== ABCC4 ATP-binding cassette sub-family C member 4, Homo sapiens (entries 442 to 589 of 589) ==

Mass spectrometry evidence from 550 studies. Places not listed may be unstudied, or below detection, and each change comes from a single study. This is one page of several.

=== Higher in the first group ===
• LYSET knockout vs wild type, in lysosomes purified from human HEK293T cells: 2.2× (n=3)
• 14 days on 2D polystyrene vs day 0, in CD34-positive hematopoietic stem cells from mobilized peripheral blood of healthy donors, expanded in vitro: 1.7× (n=4)
• HNF4A DNA-binding domain deletion vs wild type, at day 9, in hepatic progenitor cells (day 9 of differentiation) derived from human embryonic stem cells: 2.8× (n=4)
• HNF4A SUMO consensus motif mutant (K365R, D367A) vs wild type, at day 9, in hepatic progenitor cells (day 9 of differentiation) derived from human embryonic stem cells: 1.9× (n=4)
• replicative senescent vs proliferative, both ATP-supplemented, in NP-40-soluble fraction of human IMR90 lung fibroblasts: 1.6× (n=4)
• replicative senescent vs proliferative, in total lysate of human IMR90 lung fibroblasts: 1.6× (n=4)
• Inflachromene (5 days) vs untreated, in proliferative early-passage human IMR90 lung fibroblasts: 1.9× (n=3)
• serum starvation (0.01% FBS, 1 day) vs complete medium, in proliferative early-passage human IMR90 lung fibroblasts: 1.7× (n=3)
• induced hepatocytes vs iPSCs, both control, in induced hepatocytes differentiated from human iPSCs in culture vs human induced pluripotent stem cells: 3.5× (n=5)
• Ngn2-induced neurons (18 days) vs hiPSCs, in human hiPSC-derived Ngn2-induced neurons vs human hiPSCs: 17× (n=2)
• day 12 vs day 0 of neuronal differentiation, in H9 human embryonic stem cells differentiating into induced neurons by NGN2 induction: 1.3× (n=2)
• ATG12 knockout vs wild type, in day-12 induced neurons derived from human H9 embryonic stem cells: 1.4× (n=3)
• TNFα and IL-1β stimulation (14 days) vs unstimulated, in small extracellular vesicles from the supernatant of human iPSC-derived astrocytes: 2.7× (n=5)
• passage 0 vs day 17 of differentiation, in human induced pluripotent stem cells differentiated into keratinocytes in culture: 2× (n=5)
• day 4 of differentiation vs day 0 iPSCs, in human Ff-I01 iPSCs differentiated into hepatocyte-like cells in 2D culture: 5.2× (n=2)
• day 7 of differentiation vs day 0 iPSCs, in human Ff-I01 iPSCs differentiated into hepatocyte-like cells in 2D culture: 7.5× (n=3)
• day 9 of differentiation vs day 0 iPSCs, in human Ff-I01 iPSCs differentiated into hepatocyte-like cells in 2D culture: 7.1× (n=3)
• day 11 of differentiation vs day 0 iPSCs, in human Ff-I01 iPSCs differentiated into hepatocyte-like cells in 2D culture: 5.5× (n=3); this study has 3 more such comparisons
• PMA vs untreated, in SNORD127-inactivated cells, in human K562 cells with SNORD127 gene inactivated: 2.1× (n=3)
• PMA vs untreated, in SNORD91A-inactivated cells, in human K562 cells with SNORD91A gene inactivated: 1.6× (n=4)
• differentiation day 1 (24 h) vs proliferating myoblasts (day -1), in immortalized human KM155C25 skeletal muscle satellite cells: 1.4× (n=3)
• tamoxifen-resistant (TAMR) vs parental, both serum-starved and unstimulated, in human MCF7 breast cancer cells: 3.7× (n=3)
• tamoxifen-resistant (TAMR) cells with 4-hydroxytamoxifen vs parental cells in normal medium, in human MCF7 breast cancer cells: 2.9× (n=3)
• cisplatin-resistant vs cisplatin-sensitive, in human MDA-MB-231 triple-negative breast cancer cells: 1.7× (n=3)
• 100 nM crenolanib vs DMSO control, in extracellular vesicles secreted by human MOLM-14 acute myeloid leukemia cells: 1.4× (n=3)
• 10 nM crenolanib plus 50 nM HPI-1 vs DMSO control, in extracellular vesicles secreted by human MOLM-14 acute myeloid leukemia cells: 1.4× (n=3)
• RMC-7977 (168 h) vs DMSO, in human PANC-1 pancreatic cancer cells: 1.9× (n=3)
• 500 nM brequinar (7 days) vs DMSO, in human PaTu-8902 pancreatic cancer cells: 1.4× (n=3)
• 5 uM brequinar (7 days) vs DMSO, in human PaTu-8902 pancreatic cancer cells: 1.6× (n=3)
• PC3 prostate cancer cells vs benign RWPE-1 cells, both in MEM, in human PC3 prostate cancer cells vs human RWPE-1 benign prostate epithelial cells: 3.2× (n=3)
• KSFM vs MEM culture medium in RWPE-1 cells, in human RWPE-1 benign prostate epithelial cells: 1.7× (n=3)
• 4 days vs 0 min of differentiation, in human pluripotent stem cells differentiating into cerebral organoids: 1.9× (n=4)
• 8 days vs 0 min of differentiation, in human pluripotent stem cells differentiating into cerebral organoids: 2× (n=4)
• MZ1-resistant vs parental, in human SUM159 breast cancer cells: 1.6× (n=4)
• MVA infection (12 h) vs mock-infected (12 h), in PMA-differentiated human THP-1 macrophages: 1.4× (n=2)
• MVA infection with cytosine arabinoside (12 h) vs mock-infected (12 h), in PMA-differentiated human THP-1 macrophages: 1.4× (n=2)
• TBXT-inhibiting DARPin D4 vs control DARPin E3_5, both with IGFBP3 knockout, in human UM-Chor1 chordoma cells expressing Cas9: 1.5× (n=3)
• aging vs control, in human WI-38 fibroblast cells: 2.6×

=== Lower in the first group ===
• term vs second trimester gestation, in extracellular vesicles isolated from human amniotic fluid: 5× (n=6)
• 24 h after induction vs uninduced, both DMSO vehicle, in chromatin fraction of human BLaER1 cells: 1.9× (n=3)
• DZNep vs vehicle, SARS-CoV-2 infected, in primary normal human bronchial epithelial cells (NHBE) grown in culture: 2.9× (n=6)
• rosiglitazone vs solvent control, in adipocytes differentiated in culture from stromal vascular fraction cells of human subcutaneous adipose tissue: 2× (n=7)
• YRDC knockdown vs control knockdown, both in high threonine medium, in human GSC456 glioblastoma stem cells: 1.4× (n=4)
• indisulam (24 h) vs DMSO, in human HCT116 cells: 1.7× (n=6)
• COX6B1 knockout vs wild type, in human HEK293 cells: 1.5× (n=3)
• chronic heat stress 39 °C for 4 days vs 37 °C, Hsp90α knockout, in human HEK293T cells: 2× (n=3)
• 25 µM mitragynine (24 h) vs DMSO vehicle, in human HT-29 colorectal adenocarcinoma cells: 1.8× (n=5)
• 50 µM mitragynine (24 h) vs DMSO vehicle, in human HT-29 colorectal adenocarcinoma cells: 2× (n=5)
• DMAG-17 (3 days) vs untreated, in proliferative early-passage human IMR90 lung fibroblasts: 1.5× (n=3)
• day 7 of neuronal induction vs undifferentiated iPSCs, in human iPSC-derived cells carrying doxycycline-inducible NGN2, cultured feeder-free: 2.4× (n=3)
• iPSC 201B7 vs parental dermal fibroblasts, in human induced pluripotent stem cells 201B7 vs human dermal fibroblasts HDF1388 in culture: 4.8× (n=3)
• day 17 of differentiation vs day 0, in human induced pluripotent stem cells differentiated into keratinocytes in culture: 4.3× (n=5)
• day 3 of neuronal differentiation vs undifferentiated iPSCs, in human KOLF2.1J iPSCs differentiated into neurons in culture: 1.5× (n=5)
• day 7 of neuronal differentiation vs undifferentiated iPSCs, in human KOLF2.1J iPSCs differentiated into neurons in culture: 2.1× (n=5)
• day 10 of neuronal differentiation vs undifferentiated iPSCs, in human KOLF2.1J iPSCs differentiated into neurons in culture: 4.1× (n=5)
• day 14 of neuronal differentiation vs undifferentiated iPSCs, in human KOLF2.1J iPSCs differentiated into neurons in culture: 3.9× (n=5); this study has 2 more such comparisons
• hepatocellular carcinoma vs intrahepatic cholangiocarcinoma on normal liver, in fresh-frozen tumour tissue from patients with liver or bile duct cancers: 3.1× (n=6)
• CL1-5 cell line vs CL1-0 cell line, in membrane proteins from human lung adenocarcinoma cell lines: 2.2× (n=3)
• large cell neuroendocrine carcinoma vs adenocarcinoma, in early-stage non-small cell lung cancer tumours: 1.6× (n=10)
• TGF-β1 vs untreated, in conditioned medium of human LX-2 hepatic stellate cell line: 1.5× (n=4)
• long-term estrogen-deprived (LTED) vs parental, both serum-starved and unstimulated, in human MCF7 breast cancer cells: 1.9× (n=3)
• IGF1 supplementation vs none, day 3 of differentiation, in primary human myotubes differentiated in culture from skeletal muscle myoblasts in serum-free medium: 4.2× (n=4)
• IGF1 supplementation vs none, day 5 of differentiation, in primary human myotubes differentiated in culture from skeletal muscle myoblasts in serum-free medium: 3× (n=4)
• IGF1 supplementation vs none, day 8 of differentiation, in primary human myotubes differentiated in culture from skeletal muscle myoblasts in serum-free medium: 4.6× (n=4)
• IGF1 supplementation vs none, day 9 of differentiation, in primary human myotubes differentiated in culture from skeletal muscle myoblasts in serum-free medium: 4.3× (n=4)
• MEK inhibitor (72 h) vs DMSO, in human high-grade serous ovarian cancer cells: 1.5× (n=3)
• castration-resistant VCaP-CR vs hormone-naive VCaP tumours, in orthotopic tumours from human VCaP prostate cancer cells grown in the prostate of male nude mice: 4.8× (n=3)
• formic acid vs water resuspension of the pellet, in proteinase K-resistant amyloid-enriched pellet from human RT4 bladder cancer cells: 2.7× (n=3)
• CTCF degradation by IAA (48 h) vs untreated, in human SEM B-cell acute lymphoblastic leukemia cells carrying an auxin-inducible degron on CTCF: 1.3× (n=3)
• differentiated vs undifferentiated, wild type, in human SH-SY5Y neuroblastoma cells: 2.8× (n=3)
• day 90 vs day 60, in intact dorsal forebrain-enriched telencephalic organoids grown from human H9 embryonic stem cells: 1.4× (n=3)

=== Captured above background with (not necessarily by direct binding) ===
• HA-SARS-CoV-2 ORF3 pull-down vs control pull-down, in anti-HA pull-downs from human A549 cells expressing HA-tagged viral proteins: 8.2× (n=4)
• x-alk-IAA probe with UV vs DMSO vehicle, in neutravidin pull-downs of clicked probe-labeled proteins from human epithelial cancer cells: quantified only in x-alk-IAA UV (n=4)
• x-alk-IAA probe with UV vs without UV, in neutravidin pull-downs of clicked probe-labeled proteins from human epithelial cancer cells: 3.3× (n=4)
• EZH1 pull-down vs IgG control, quiescent cells, in anti-EZH1 pull-downs from human fibroblasts vs anti-IgG pull-downs from human fibroblasts: 2× (n=3)
• Avi-tagged ABCC4 pull-down vs knockout cells without tagged ABCC4, DMSO-treated, in pull-downs from ABCC4-knockout HEK293 cells: quantified only in ABCC4 DMSO (n=2)
• APEX-ABCC4 vs knockout cells without APEX construct, DMSO-treated, in streptavidin pull-downs of APEX-ABCC4 proximity labeling in ABCC4-knockout HEK293 cells: quantified only in ABCC4 DMSO (n=2)
• FLAG-SCRIB pull-down vs control pull-down, in anti-FLAG pull-downs from human HEK293T cells: quantified only in SCRIB bait (n=9)
• biotinylated glycoproteins vs non-biotinylated background, parental cells, in cell surface of human 293T cells: 130× (n=4)
• biotinylated glycoproteins vs non-biotinylated background, TECPR2 mutant cells, in cell surface of human 293T cells: 240× (n=4)
• ZDHHC20(Y181G) vs wild-type ZDHHC20, both labelled with 18-Bz probe, in probe-labelled, click-enriched proteins from human HEK293T cells overexpressing ZDHHC20: quantified only in Y181G mutant (n=4)
• with hydroxylamine vs without hydroxylamine, in acyl-biotin exchange pull-downs from human HEK293T cells: 12× (n=2)
• PLD3-FLAG pull-down vs untagged PLD3 control, in anti-FLAG pull-downs from human HEK293T cells co-expressing PLD3 and FICD: quantified only in PLD3-FLAG bait (n=3)
• mEGFP-SEC22B pull-down vs mEGFP alone pull-down, in GFP-Trap pull-downs from lentivirally transduced human HUVECs: quantified only in SEC22B-GFP (n=3)
• Flag-UBL3 pull-down vs Flag empty vector, in anti-FLAG pull-downs from human MDA-MB-231 cells: quantified only in Flag-UBL3 (n=3)
• 1 µM XO44 probe vs no probe (DMSO only), in XO44 probe pull-downs from human MV4-11 cells: quantified only in Probe only (n=2)
• surface-biotinylated capture vs control capture, normoxia, in streptavidin pull-downs from human U87MG glioma cells: quantified only in Surface normoxia (n=3)
• endocytosed biotinylated capture vs control capture, normoxia, in streptavidin pull-downs from human U87MG glioma cells: quantified only in Endocytosed normoxia (n=3)

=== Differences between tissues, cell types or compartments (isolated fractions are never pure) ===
• membrane/organelle fraction vs cytosol, resting cells, in Homo sapiens CD4+ T cells: 2.6× higher (n=3)
• isolated cerebral vessels vs bulk cortical tissue, in cortical brain tissue of healthy adult humans: 2.6× higher (n=4)
• FOXJ1-positive vs FOXJ1-negative epithelium, in laser-microdissected epithelial cells from human fallopian tube lesions and high-grade serous carcinoma: 1.8× lower (n=25)
• fibroblasts vs iPSCs, in Homo sapiens: 2.9× higher (n=3)
• foreskin fibroblasts vs H9 embryonic stem cells, in Homo sapiens: 1.7× higher (n=3)
• foreskin fibroblasts vs HS980 embryonic stem cells, in Homo sapiens: 1.8× higher (n=3)
• nuclear vs cytoplasmic fraction, mock-infected, in Homo sapiens foreskin fibroblasts: 3.9× higher (n=3)
• plasma membrane vs crude membrane in HBMEC/ciB cells, in Homo sapiens HBMEC/ciB cells: 2.3× higher (n=3)
• HBMEC/ciB vs hCMEC/D3 plasma membrane, in Homo sapiens plasma membrane: 1.6× lower (n=3)
• plasma membrane vs crude membrane in hCMEC/D3 cells, in Homo sapiens hCMEC/D3 cells: 2× higher (n=3)
• HCT116 vs HCT15 cells, both with BSA vehicle, in Homo sapiens: 1.8× lower (n=6)
• hepatic stellate cells vs hepatocytes, in Homo sapiens: 38× higher (n=3)
• HT-29 cells vs iPSCs, in Homo sapiens: 3.4× higher (n=3)
• hiPS cells vs HEK293 cells, both carrying inducible KRAB-dCas9, in Homo sapiens: 18× lower (n=3)
• KURAMOCHI vs OVSAHO cells, in Homo sapiens: 4.6× lower (n=6)
• MoVes vs small EVs, in extracellular vesicles from human MDA-MB-231 breast cancer cells: 2.2× higher (n=3)
• nucleus vs whole cell input, in human neural stem cells: 1.8× higher (n=4)
• nucleus vs cytosol, in human neural stem cells: 3.1× higher (n=4)
• RKO cells vs iPSCs, in Homo sapiens: 3.1× higher (n=3)
• extracellular vesicles vs whole cell lysate, in Homo sapiens trophectoderm stem cells: 12× higher (n=6)

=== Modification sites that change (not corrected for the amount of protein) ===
• S629 phosphorylation (O15439): copanlisib (24 h) vs vehicle control (24 h), in human pancreatic ductal adenocarcinoma cells: 2.5× lower (n=3)
• S629 phosphorylation (O15439): copanlisib plus subasumstat (24 h) vs vehicle control (24 h), in human pancreatic ductal adenocarcinoma cells: 2× lower (n=3)
• S655 phosphorylation (O15439): 10% serum (10 min) vs untreated, in human cardiac myocytes (HCM) in culture: 1.9× higher (n=4)
• S655 phosphorylation (O15439): 10% serum (10 min) vs untreated, in human DLD-1 cells: 2× higher (n=4)
• S655 phosphorylation (O15439): 10% serum (10 min) vs untreated, in human HaCaT cells: 2.4× higher (n=4)
• S655 phosphorylation (O15439): 10% serum (10 min) vs untreated, in human HepG2 cells: 2.9× higher (n=4)
• S655 phosphorylation (O15439): tamoxifen-resistant (TAMR) vs parental, both serum-starved and unstimulated, in human MCF7 breast cancer cells: 11× higher (n=3)
• S655 phosphorylation (O15439): 10% serum (10 min) vs untreated, in human ML-1 cells: 2.3× higher (n=4)
• S655 phosphorylation (O15439): SCF (8 min) vs untreated, in human skin-derived mast cells cultured from skin: quantified only in SCF 8 min (n=3)
• S655 phosphorylation (O15439): SCF (30 min) vs untreated, in human skin-derived mast cells cultured from skin: quantified only in SCF 30 min (n=3)
• S655 phosphorylation (O15439): SCF (8 min) vs untreated, in human skin-derived mast cells cultured from foreskin tissue: quantified only in SCF 8 min (n=3)
• S655 phosphorylation (O15439): SCF (30 min) vs untreated, in human skin-derived mast cells cultured from foreskin tissue: quantified only in SCF 30 min (n=3)
• S664 phosphorylation (O15439): 10% serum (10 min) vs untreated, in human ML-1 cells: 71× lower (n=4)
• S665 phosphorylation (O15439): 10% serum (10 min) vs untreated, in human cardiac myocytes (HCM) in culture: 12× lower (n=4)
• S665 phosphorylation (O15439): 10% serum (10 min) vs untreated, in human DLD-1 cells: 12× lower (n=4)
• S665 phosphorylation (O15439): 10% serum (10 min) vs untreated, in human HaCaT cells: 7.8× lower (n=4)
• S665 phosphorylation (O15439): 10% serum (10 min) vs untreated, in human ML-1 cells: 12× lower (n=4)
• S668 phosphorylation (O15439): CRP-XL (10 µg/ml, 5 min) vs resting, in washed blood platelets from healthy adult volunteers: 3.3× lower (n=5)
• S668 phosphorylation (O15439): 10% serum (10 min) vs untreated, in human cardiac myocytes (HCM) in culture: 3× lower (n=4)
• S668 phosphorylation (O15439): 10% serum (10 min) vs untreated, in human DLD-1 cells: 2.3× lower (n=4)
• S668 phosphorylation (O15439): 10% serum (10 min) vs untreated, in human HaCaT cells: 1.9× lower (n=4)
• S668 phosphorylation (O15439): 10% serum (10 min) vs untreated, in human ML-1 cells: 4.2× lower (n=4)
• S668 phosphorylation (O15439): SCF (8 min) vs untreated, in human skin-derived mast cells cultured from skin: 2× higher (n=3)
• S668 phosphorylation (O15439): SCF (8 min) vs untreated, in human skin-derived mast cells cultured from foreskin tissue: 2× higher (n=3)
• T646 phosphorylation (O15439): ionizing irradiation vs not irradiated, RICTOR knockdown, in human ACHN kidney cancer cells with RICTOR shRNA: 30× higher (n=4)
• T646 phosphorylation (O15439): CRP-XL (10 µg/ml, 5 min) vs resting, in washed blood platelets from healthy adult volunteers: 1.5× higher (n=5)
• T646 phosphorylation (O15439): 10% serum (10 min) vs untreated, in human BT-474 cells: 1.5× higher (n=4)
• T646 phosphorylation (O15439): 14H SGK inhibitor vs DMSO, both with IGF1, in human HEK293 cells: 1.4× lower (n=3)
• T646 phosphorylation (O15439): activation for 6 h vs unstimulated, in human Jurkat T cells: 2.1× higher (n=3)
• T646 phosphorylation (O15439): activation for 18 h vs unstimulated, in human Jurkat T cells: 1.9× higher (n=3)
• T646 phosphorylation (O15439): okadaic acid vs untreated, in human retinal pigment epithelial cells: 1.4× higher (n=3)
• T646 phosphorylation (O15439): DYRK1A(WT)-SFB overexpression vs parental, in human RPE-1 retinal pigment epithelial cells: 1.7× higher (n=4)
• T646 phosphorylation (O15439): kinase-dead DYRK1A(K188R)-SFB vs wild-type DYRK1A-SFB overexpression, in human RPE-1 retinal pigment epithelial cells: 1.7× lower (n=4)
• T646 phosphorylation (O15439): 2 µM rosiglitazone vs solvent control, in differentiated human SGBS adipocytes at day 12: 6× lower (n=4)
• T646 phosphorylation (O15439): differentiated adipocytes (solvent) vs preadipocytes, in differentiated human SGBS adipocytes at day 12 vs human SGBS preadipocytes: 8.9× higher (n=4)
• T646 phosphorylation (O15439): 4 days vs 0 min of differentiation, in human pluripotent stem cells differentiating into cerebral organoids: 1.3× higher (n=4)
• T646 phosphorylation (O15439): 8 days vs 0 min of differentiation, in human pluripotent stem cells differentiating into cerebral organoids: 1.9× higher (n=4)
• T646 phosphorylation (O15439): LB-100 (4 µM, 12 h) vs untreated, in human SW-480 colorectal adenocarcinoma cells: 1.7× lower (n=4)
• T648 phosphorylation (O15439): 2 µM rosiglitazone vs solvent control, in differentiated human SGBS adipocytes at day 12: quantified only in solvent (n=4)
• T648 phosphorylation (O15439): differentiated adipocytes (solvent) vs preadipocytes, in differentiated human SGBS adipocytes at day 12 vs human SGBS preadipocytes: quantified only in solvent (n=4)